== Protein abundance in a control Streptomyces albus strain [1-431 of 2158] ==

Streptomyces albus is a soil actinomycete widely used as a host for expressing foreign biosynthetic gene clusters. This sample is the control strain from a study that built a modular polyketide synthase (PKS) platform in S. albus to make diols, amino alcohols and hydroxy acids. Proteins were extracted from whole harvested cells.

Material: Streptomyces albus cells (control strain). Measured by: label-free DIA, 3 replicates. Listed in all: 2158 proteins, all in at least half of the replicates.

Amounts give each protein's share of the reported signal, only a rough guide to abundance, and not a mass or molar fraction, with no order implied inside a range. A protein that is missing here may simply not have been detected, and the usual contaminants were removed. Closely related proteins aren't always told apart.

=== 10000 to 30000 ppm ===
* groL (60 kDa chaperonin)
* SSHG_00698 (Isocitrate dehydrogenase)
* SSHG_01023 (Glyceraldehyde-3-phosphate dehydrogenase)
* SSHG_01255 (Glutamine synthetase)
* SSHG_04225 (Peptide transport system secreted peptide-binding protein)
* tuf (Elongation factor Tu)

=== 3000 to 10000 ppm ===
* arc (AAA ATPase forming ring-shaped complexes)
* aspS (Aspartate--tRNA ligase)
* atpA (ATP synthase subunit alpha)
* atpD (ATP synthase subunit beta)
* dnaK (Chaperone protein DnaK)
* eno (Enolase)
* fusA (Elongation factor G)
* groS (10 kDa chaperonin)
* ilvC (Ketol-acid reductoisomerase (NADP(+)))
* mdh (Malate dehydrogenase)
* metK (S-adenosylmethionine synthase)
* pafA (Pup--protein ligase)
* pnp (Polyribonucleotide nucleotidyltransferase)
* ppc (Phosphoenolpyruvate carboxylase)
* rplD (50S ribosomal protein L4)
* rplE (50S ribosomal protein L5)
* rplN (50S ribosomal protein L14)
* rpoA (DNA-directed RNA polymerase subunit alpha)
* rpoB (DNA-directed RNA polymerase subunit beta)
* rpoC (DNA-directed RNA polymerase subunit beta')
* rpsB (30S ribosomal protein S2)
* rpsD (30S ribosomal protein S4)
* SSHG_00491 (Mannose-1-phosphate guanyltransferase)
* SSHG_00949 (Peptidase S8)
* SSHG_00979 (LPXTG cell wall anchor domain-containing protein)
* SSHG_01060 (30S ribosomal protein S1)
* SSHG_01237 (Dihydrolipoyl dehydrogenase)
* SSHG_01280 (Glutamine synthetase)
* SSHG_01338 (Secreted protein)
* SSHG_01410 (Tellurium resistance protein)
* SSHG_01413 (Pyruvate dehydrogenase E1 component)
* SSHG_01623 (Superoxide dismutase)
* SSHG_01629 (Serine protease)
* SSHG_01631 (Aminopeptidase N)
* SSHG_01707 (Citrate synthase)
* SSHG_02489 (ATP-dependent valine adenylase)
* SSHG_02490 (Nonribosomal peptide synthetase)
* SSHG_02689 (Phosphate-binding protein PstS)
* SSHG_03360 (Phosphate-specific transport system accessory protein PhoU)
* SSHG_03406 (tRNA synthetase)
* SSHG_03413 (Carboxylase)
* SSHG_03740 (GntR-family transcriptional regulator)
* SSHG_04330 (Catalase)
* SSHG_04613 (D-3-phosphoglycerate dehydrogenase)
* SSHG_04698 (Nitrogen regulatory protein P-II)
* SSHG_05144 (Aconitate hydratase)

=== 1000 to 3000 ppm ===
* acsA (Acetyl-coenzyme A synthetase)
* ahcY (Adenosylhomocysteinase)
* aroC (Chorismate synthase)
* atpH (ATP synthase subunit delta)
* C0Q91_20895 (ATP-grasp domain-containing protein)
* C0Q91_24045 (Acyl-CoA dehydrogenase)
* clpB (Chaperone protein ClpB)
* clpP (ATP-dependent Clp protease proteolytic subunit)
* ffh (Signal recognition particle protein)
* ftsH (ATP-dependent zinc metalloprotease FtsH)
* fusA (Elongation factor G)
* glpK (Glycerol kinase)
* gltX (Glutamate--tRNA ligase)
* glyA (Serine hydroxymethyltransferase)
* glyQS (Glycine--tRNA ligase)
* gpmA (2,3-bisphosphoglycerate-dependent phosphoglycerate mutase)
* gyrA (DNA gyrase subunit A)
* ilvE (Branched-chain-amino-acid aminotransferase)
* infA (Translation initiation factor IF-1)
* infB (Translation initiation factor IF-2)
* kynU (Kynureninase)
* metG (Methionine--tRNA ligase)
* nuoD (NADH-quinone oxidoreductase subunit D)
* pat (Putative phenylalanine aminotransferase)
* pepA (Probable cytosol aminopeptidase)
* pfkA (ATP-dependent 6-phosphofructokinase)
* pgk (Phosphoglycerate kinase)
* pheT (Phenylalanine--tRNA ligase beta subunit)
* polA (DNA polymerase I)
* ppk (Polyphosphate kinase)
* prcB (Proteasome subunit beta)
* purA (Adenylosuccinate synthetase)
* recA (Protein RecA)
* rnj (Ribonuclease J)
* rplA (50S ribosomal protein L1)
* rplB (50S ribosomal protein L2)
* rplF (50S ribosomal protein L6)
* rplL (50S ribosomal protein L7/L12)
* rplM (50S ribosomal protein L13)
* rplQ (50S ribosomal protein L17)
* rplW (50S ribosomal protein L23)
* rplX (50S ribosomal protein L24)
* rpsC (30S ribosomal protein S3)
* rpsE (30S ribosomal protein S5)
* rpsF (30S ribosomal protein S6)
* rpsG (30S ribosomal protein S7)
* rpsH (30S ribosomal protein S8)
* rpsI (30S ribosomal protein S9)
* rpsJ (30S ribosomal protein S10)
* rpsL (30S ribosomal protein S12)
* rpsP (30S ribosomal protein S16)
* secA (Protein translocase subunit SecA)
* serC (Phosphoserine aminotransferase)
* SSHG_00029 (Monooxygenase FAD-binding)
* SSHG_00095 (Polyketide synthase)
* SSHG_00098 (Polyketide synthase)
* SSHG_00347 (Oxidoreductase)
* SSHG_00409 (Uncharacterized protein)
* SSHG_00863 (Secreted serine protease)
* SSHG_00920 (Secreted protein)
* SSHG_01001 (ABC transporter ATP-binding subunit)
* SSHG_01004 (Iron-regulated ABC-type transporter)
* SSHG_01014 (Transketolase)
* SSHG_01019 (Glucose-6-phosphate isomerase 2)
* SSHG_01036 (Export associated protein)
* SSHG_01039 (Glycerophosphoryl diester phosphodiesterase)
* SSHG_01067 (Branched chain amino acid binding protein)
* SSHG_01070 (Branched-chain amino acid ABC transporter ATP-binding protein)
* SSHG_01074 (Pyruvate kinase)
* SSHG_01085 (Glutamate synthase(NADPH) large subunit)
* SSHG_01126 (Phospholipase D)
* SSHG_01214 (Cytochrome c oxidase subunit 1)
* SSHG_01215 (Cytochrome c oxidase subunit II)
* SSHG_01238 (Dihydrolipoamide acetyltransferase component of pyruvate dehydrogenase complex)
* SSHG_01271 (Cobaltochelatase)
* SSHG_01307 (Glutamine synthetase)
* SSHG_01496 (Uncharacterized protein)
* SSHG_01498 (Pentachlorophenol monooxygenase)
* SSHG_01500 (Aminotransferase)
* SSHG_01503 (Uncharacterized protein)
* SSHG_01549 (Tricorn protease homolog)
* SSHG_01580 (Uncharacterized protein)
* SSHG_01602 (Rod shape-determining protein)
* SSHG_01751 (Siderophore biosynthetic enzyme)
* SSHG_01822 (ATP-binding protein)
* SSHG_01916 (Acyl-CoA carboxylase)
* SSHG_01960 (Lipoprotein)
* SSHG_01972 (N-acetylneuraminic acid synthase)
* SSHG_01982 (Uncharacterized protein)
* SSHG_01984 (Dehydrogenase/reductase SDR family member 11)
* SSHG_02000 (Succinate dehydrogenase flavoprotein subunit)
* SSHG_02072 (Uncharacterized protein)
* SSHG_02112 (Integral membrane protein)
* SSHG_02128 (Inositol-5-monophosphate dehydrogenase)
* SSHG_02164 (Glyceraldehyde-3-phosphate dehydrogenase)
* SSHG_02208 (Uncharacterized protein)
* SSHG_02228 (Aminotransferase)
* SSHG_02257 (2-oxoglutarate ferredoxin oxidoreductase)
* SSHG_02294 (NADH-quinone oxidoreductase)
* SSHG_02453 (ATP-dependent Clp protease)
* SSHG_02483 (Bacterial Pleckstrin homology domain-containing protein)
* SSHG_02609 (Sulfurtransferase)
* SSHG_02726 (Predicted protein)
* SSHG_02742 (Fructose-bisphosphate aldolase)
* SSHG_02841 (Secreted protein)
* SSHG_02936 (Phosphogluconate dehydrogenase)
* SSHG_02937 (Beta sliding clamp)
* SSHG_02950 (Thioredoxin reductase)
* SSHG_02959 (1L-myo-inositol-1-phosphate synthase)
* SSHG_03032 (Xaa-Pro aminopeptidase 1)
* SSHG_03173 (Uncharacterized protein)
* SSHG_03205 (Transcriptional regulator)
* SSHG_03228 (Anti-sigma factor antagonist)
* SSHG_03400 (Uncharacterized protein)
* SSHG_03402 (Amino acid adenylation protein)
* SSHG_03404 (Uncharacterized protein)
* SSHG_03408 (Lysine N6-hydroxylase/L-ornithine N5-oxygenase)
* SSHG_03410 (Diaminobutyrate-2-oxoglutarate transaminase)
* SSHG_03459 (Anti-sigma-factor antagonist)
* SSHG_03507 (Tellurium resistance protein)
* SSHG_03525 (Trehalose-phosphate synthase)
* SSHG_03602 (Uncharacterized protein)
* SSHG_03628 (Threonine dehydratase)
* SSHG_03696 (Antibiotic binding protein)
* SSHG_03778 (Phenylacetic acid degradation protein paaN)
* SSHG_03861 (Glyoxalase)
* SSHG_03895 (Transcriptional activator protein)
* SSHG_03901 (ABC-type xenobiotic transporter)
* SSHG_03948 (Cystathionine beta-synthase)
* SSHG_03951 (Uncharacterized protein)
* SSHG_04086 (DNA-binding protein Hu)
* SSHG_04134 (Secreted protease)
* SSHG_04201 (Decarboxylase)
* SSHG_04215 (Peptidase S8 and S53 subtilisin kexin sedolisin)
* SSHG_04228 (Peptide ABC transporter ATP-binding protein)
* SSHG_04229 (ABC transporter)
* SSHG_04300 (Molybdopterin biosynthesis-like protein MoeZ)
* SSHG_04386 (Malate oxidoreductase)
* SSHG_04399 (ATP/GTP-binding protein)
* SSHG_04400 (Alpha-ketoglutarate decarboxylase)
* SSHG_04420 (Oxygenase subunit)
* SSHG_04474 (3-hydroxyacyl-CoA dehydrogenase)
* SSHG_04515 (Cholesterol esterase)
* SSHG_04518 (Pyruvate kinase)
* SSHG_04547 (Enoyl-coA hydratase)
* SSHG_04575 (Extracellular solute-binding protein)
* SSHG_04620 (Delta-1-pyrroline-5-carboxylate dehydrogenase)
* SSHG_04650 (ATP/GTP-binding protein)
* SSHG_04699 (Bifunctional uridylyltransferase/uridylyl-removing enzyme)
* SSHG_04749 (4-aminobutyrate aminotransferase)
* SSHG_04900 (Zinc protease)
* SSHG_04901 (Protease)
* SSHG_04965 (ABC transporter substrate-binding protein)
* SSHG_05073 (ABC-type Fe3+-hydroxamate transport system)
* SSHG_05145 (ABC transporter solute-binding protein)
* SSHG_05149 (Xylose binding protein)
* SSHG_05150 (ABC transporter ATP-binding protein)
* SSHG_05166 (Lipoprotein)
* SSHG_05213 (Ferredoxin-nitrite reductase)
* SSHG_05242 (Predicted protein)
* SSHG_05247 (Dihydrolipoyl dehydrogenase)
* SSHG_05316 (Oxidoreductase)
* SSHG_05329 (2,3-dihydro-2,3-dihydroxybenzoate dehydrogenase)
* SSHG_05338 (Uncharacterized protein)
* SSHG_05339
* SSHG_05340 (UBA/THIF-type NAD/FAD binding protein)
* SSHG_05353 (dTDP-6-deoxy-L-hexose 3-O-methyltransferase)
* SSHG_05435 (Hydrolase)
* SSHG_05647 (Nucleotide sugar-1-phosphate transferase)
* SSHG_05709 (Lysozyme)
* sucC (Succinate--CoA ligase)
* sucD (Succinate--CoA ligase)
* tal (Transaldolase)
* tam (Trans-aconitate 2-methyltransferase)
* tig (Trigger factor)
* trpD (Anthranilate phosphoribosyltransferase)
* ureC (Urease subunit alpha)
* ureG (Urease accessory protein UreG)
* uvrA (UvrABC system protein A)
* valS (Valine--tRNA ligase)

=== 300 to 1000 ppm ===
* argS (Arginine--tRNA ligase)
* aroB (3-dehydroquinate synthase)
* atpG (ATP synthase gamma chain)
* C0Q92_15870 (Chromosome partitioning protein ParB)
* disA (DNA integrity scanning protein DisA)
* folD (Bifunctional protein FolD)
* ftsZ (Cell division protein FtsZ)
* gatA (Glutamyl-tRNA(Gln) amidotransferase subunit A)
* gatB (Aspartyl/glutamyl-tRNA(Asn/Gln) amidotransferase subunit B)
* gcvP (Glycine dehydrogenase (decarboxylating))
* glgE (Alpha-1,4-glucan:maltose-1-phosphate maltosyltransferase)
* glmS (Glutamine--fructose-6-phosphate aminotransferase [isomerizing])
* guaA (GMP synthase [glutamine-hydrolyzing])
* guaB (Inosine-5'-monophosphate dehydrogenase)
* hisD (Histidinol dehydrogenase)
* hisG (ATP phosphoribosyltransferase)
* hisS (Histidine--tRNA ligase)
* ileS (Isoleucine--tRNA ligase)
* ilvD (Dihydroxy-acid dehydratase)
* leuB (3-isopropylmalate dehydrogenase)
* leuS (Leucine--tRNA ligase)
* ligA (DNA ligase)
* lysA (Diaminopimelate decarboxylase)
* murG (UDP-N-acetylglucosamine--N-acetylmuramyl-(pentapeptide) pyrophosphoryl-undecaprenol N-acetylglucosamine transferase)
* nuoC (NADH-quinone oxidoreductase subunit C)
* nusG (Transcription termination/antitermination protein NusG)
* ppa (Inorganic pyrophosphatase)
* proA (Gamma-glutamyl phosphate reductase)
* proS (Proline--tRNA ligase)
* purC (Phosphoribosylaminoimidazole-succinocarboxamide synthase)
* purD (Phosphoribosylamine--glycine ligase)
* purL (Phosphoribosylformylglycinamidine synthase subunit PurL)
* ribH (6,7-dimethyl-8-ribityllumazine synthase)
* rplC (50S ribosomal protein L3)
* rplO (50S ribosomal protein L15)
* rplP (50S ribosomal protein L16)
* rplR (50S ribosomal protein L18)
* rplT (50S ribosomal protein L20)
* rplU (50S ribosomal protein L21)
* rplV (50S ribosomal protein L22)
* rplY (50S ribosomal protein L25)
* rpmA (50S ribosomal protein L27)
* rpsM (30S ribosomal protein S13)
* rpsO (30S ribosomal protein S15)
* rpsQ (30S ribosomal protein S17)
* rpsS (30S ribosomal protein S19)
* secY (Protein translocase subunit SecY)
* serS (Serine--tRNA ligase)
* SSHG_00021 (DNA alkylation repair enzyme)
* SSHG_00060 (2-succinylbenzoate-CoA ligase)
* SSHG_00090 (Polyketide synthase)
* SSHG_00092 (Polyketide synthase)
* SSHG_00093 (Polyketide synthase)
* SSHG_00346 (Hydrolase)
* SSHG_00398 (Adenylosuccinate lyase)
* SSHG_00487 (Uncharacterized protein)
* SSHG_00550 (Uncharacterized protein)
* SSHG_00593 (DNA-binding protein)
* SSHG_00630 (Uncharacterized protein)
* SSHG_00666 (Glycerophosphoryl diester phosphodiesterase)
* SSHG_00706 (3-hydroxybutyryl-CoA dehydrogenase)
* SSHG_00728 (Glutamine synthetase)
* SSHG_00763 (Proteasome endopeptidase complex)
* SSHG_00796 (Uncharacterized protein)
* SSHG_00828 (Alcohol dehydrogenase)
* SSHG_00895 (Partitioning or sporulation protein)
* SSHG_00917 (Sporulation-control protein)
* SSHG_00922 (ABC transporter ATP-binding subunit)
* SSHG_00930 (ABC transporter ATP-binding protein)
* SSHG_00938 (Enoyl-[acyl-carrier-protein] reductase)
* SSHG_01000 (Cysteine desulfurase)
* SSHG_01003 (Iron-regulated ABC-type transporter)
* SSHG_01017 (Oxppcycle protein)
* SSHG_01065 (Formate dehydrogenase)
* SSHG_01071 (Branched-chain amino acid ABC transporter ATP-binding protein)
* SSHG_01105 (TIGR03085 family protein)
* SSHG_01106 (2-dehydropantoate 2-reductase)
* SSHG_01174 (Phospho-2-dehydro-3-deoxyheptonate aldolase)
* SSHG_01217 (Kinase)
* SSHG_01240 (Pyruvate dehydrogenase E1 component)
* SSHG_01275 (6-oxohexanoate dehydrogenase)
* SSHG_01492 (Phosphoribosylglycinamide synthetase)
* SSHG_01493 (NAD(P)H-dependent oxidoreductase)
* SSHG_01494 (Uncharacterized protein)
* SSHG_01501 (Tryptophan 2,3-dioxygenase)
* SSHG_01543 (1-aminocyclopropane-1-carboxylate deaminase)
* SSHG_01592 (Uncharacterized protein)
* SSHG_01625 (Uncharacterized protein)
* SSHG_01626 (Aminopeptidase N)
* SSHG_01672 (ABC transporter ATP-binding protein)
* SSHG_01698 (Methylmalonic semialdehyde dehydrogenase)
* SSHG_01750
* SSHG_01779
* SSHG_01808 (Methyltransferase type 11)
* SSHG_01824 (Oxidoreductase)
* SSHG_01897 (Cystathionine gamma-synthase)
* SSHG_01959 (Sugar ABC transporter ATP-binding protein)
* SSHG_01974 (Uncharacterized protein)
* SSHG_02001 (Succinate dehydrogenase iron-sulfur subunit)
* SSHG_02036 (Alkyl hydroperoxide reductase AhpD)
* SSHG_02258 (2-oxoglutarate ferredoxin oxidoreductase subunit beta)
* SSHG_02308 (Integral membrane protein)
* SSHG_02486 (Alpha/beta hydrolase MppK)
* SSHG_02491 (Non-ribosomal peptide synthetase)
* SSHG_02510 (Uncharacterized protein)
* SSHG_02628 (Secreted 5'-nucleotidase)
* SSHG_02692 (Phosphate import ATP-binding protein pstB)
* SSHG_02719 (Alanine--tRNA ligase)
* SSHG_02758 (YbjN domain-containing protein)
* SSHG_02781 (Periplasmic binding protein)
* SSHG_02792 (Uncharacterized protein)
* SSHG_02834 (Twin-arginine translocation pathway signal)
* SSHG_02860 (Acyl-CoA dehydrogenase)
* SSHG_02862 (Uncharacterized protein)
* SSHG_02871 (Uncharacterized protein)
* SSHG_02875 (Branched-chain alpha-keto acid dehydrogenase subunit E2)
* SSHG_02876 (Branched-chain alpha keto acid dehydrogenase E1 beta subunit)
* SSHG_02884 (Quinone oxidoreductase)
* SSHG_02963 (Uncharacterized protein)
* SSHG_02964 (Aminoacyltransferase)
* SSHG_02968 (Single-stranded DNA-binding protein)
* SSHG_02998 (Cystathionine gamma-lyase)
* SSHG_03102 (Uncharacterized protein)
* SSHG_03119 (Chaperone)
* SSHG_03176 (Aspartokinase)
* SSHG_03181 (Peptide hydrolase)
* SSHG_03401 (Uncharacterized protein)
* SSHG_03403 (Rhodanese-like domain-containing protein)
* SSHG_03412 (Aminotransferase AlaT)
* SSHG_03521 (Putave phosphosugar isomerase)
* SSHG_03527 (Threonine synthase)
* SSHG_03610 (NDP-4-keto-6-deoxy-L-hexose 2,3-reductase)
* SSHG_03654 (Citrate synthase 2)
* SSHG_03715 (DNA-binding protein)
* SSHG_03896 (Uncharacterized protein)
* SSHG_03897 (Uncharacterized protein)
* SSHG_03898 (Lantibiotic dehydratase domain-containing protein)
* SSHG_03899 (Lantibiotic biosynthesis protein)
* SSHG_04049 (NAD-glutamate dehydrogenase)
* SSHG_04059 (Secreted protein)
* SSHG_04085 (Malate oxidoreductase)
* SSHG_04198 (Amidase)
* SSHG_04226 (BldKC, ABC transport system integral membrane protein)
* SSHG_04264 (Enoyl-CoA hydratase/isomerase)
* SSHG_04290 (ATP-binding protein)
* SSHG_04321 (Uncharacterized protein)
* SSHG_04349 (Carbon starvation protein CstA)
* SSHG_04362 (Anti-sigma factor)
* SSHG_04370 (Nucleotide-binding protein)
* SSHG_04379 (Superoxide dismutase)
* SSHG_04385 (Secreted protein)
* SSHG_04429 (Uncharacterized protein)
* SSHG_04444 (Threonine synthase)
* SSHG_04478 (Uncharacterized protein)
* SSHG_04513 (Thioredoxin)
* SSHG_04535 (Secreted serine protease)
* SSHG_04542 (Uncharacterized protein)
* SSHG_04610 (Acetolactate synthase I small subunit)
* SSHG_04624 (Branched-chain amino acid aminotransferase)
* SSHG_04732 (Aminotransferase class III)
* SSHG_04753 (Aldehyde dehydrogenase)
* SSHG_04783 (Peptide transport system secreted peptide binding protein)
* SSHG_04807 (Histidine kinase)
* SSHG_04843 (Glutamate binding protein)
* SSHG_04844 (Glutamate uptake system ATP-binding protein)
* SSHG_04915 (FAD-dependent oxidoreductase)
* SSHG_04926 (DUF3710 domain-containing protein)
* SSHG_04962 (ABC transporter ATP-binding protein)
* SSHG_04969 (Uncharacterized protein)
* SSHG_05168 (Uncharacterized protein)
* SSHG_05188 (Alpha-amylase)
* SSHG_05300 (Fructokinase)
* SSHG_05313 (TetR-family transcriptional regulator)
* SSHG_05315 (Isovaleryltransferase MppN)
* SSHG_05321 (Dehydrogenase E1 component)
* SSHG_05324
* SSHG_05328 (Phenazine biosynthesis protein PhzD)
* SSHG_05337 (Polyketide hydroxylase)
* SSHG_05341 (Aminotransferase)
* SSHG_05343 (Predicted protein)
* SSHG_05344
* SSHG_05347 (Class II aldolase/adducin domain-containing protein)
* SSHG_05352 (dTDP-4-keto-6-deoxy-L-hexose 2,3-reductase)
* SSHG_05355 (Malate synthase)
* SSHG_05366 (Cytochrome P450 hydroxylase)
* SSHG_05415 (Abortive infection phage resistance protein abiU)
* SSHG_05520 (Oxidoreductase)
* SSHG_05534 (DNA-binding protein)
* SSHG_05676 (Transketolase B subunit)
* SSHG_05693 (Predicted protein)
* SSHG_05832 (Electron transfer flavoprotein)
* SSHG_05886 (Fructose-specific permease)
* thrS (Threonine--tRNA ligase)
* thyX (Flavin-dependent thymidylate synthase)
* trpC (Indole-3-glycerol phosphate synthase)
* tsf (Elongation factor Ts)
* uvrB (UvrABC system protein B)
* xylB (Xylulose kinase)
* zwf (Glucose-6-phosphate 1-dehydrogenase)

The most abundant proteins are the chaperonin GroEL, elongation factor Tu, glycolytic and citric acid cycle enzymes, RNA polymerase subunits and ribosomal proteins, as expected for growing bacterial cells. Nitrogen assimilation proteins (two glutamine synthetases and the P-II regulator) and the phosphate uptake proteins PstS and PhoU also rank high. A secreted peptide-binding protein and a serine protease sit near the top, consistent with the extracellular enzymes typical of Streptomyces.